**ligA, DNA ligase in Streptococcus pneumoniae**

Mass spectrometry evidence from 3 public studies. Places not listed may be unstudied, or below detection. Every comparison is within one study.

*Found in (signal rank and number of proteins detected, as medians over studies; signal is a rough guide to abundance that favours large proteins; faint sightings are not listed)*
  cultured cells [no. 400 of 1000 (3 studies, 180 to 490)]

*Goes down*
  RPMI with glucose vs serum [cultures of Streptococcus pneumoniae strain 4559]: 1.6-fold (n=6)
  RPMI with galactose vs serum [cultures of Streptococcus pneumoniae strain 4559]: 1.7-fold (n=6)